# Epdr1 Uncharacterized protein in Cavia porcellus

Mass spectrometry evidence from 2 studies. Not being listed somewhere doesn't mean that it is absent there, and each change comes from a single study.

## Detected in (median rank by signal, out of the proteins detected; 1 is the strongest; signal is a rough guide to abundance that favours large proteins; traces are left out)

choroid: no. 3500 of 6700 (1 study)
sclera: no. 3700 of 6100 (1 study)
retina: no. 4000 of 6600 (1 study)

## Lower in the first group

aortic constriction plus isoproterenol heart failure vs sham control, in left ventricle free wall of guinea pig hearts: 1.5x (n=4)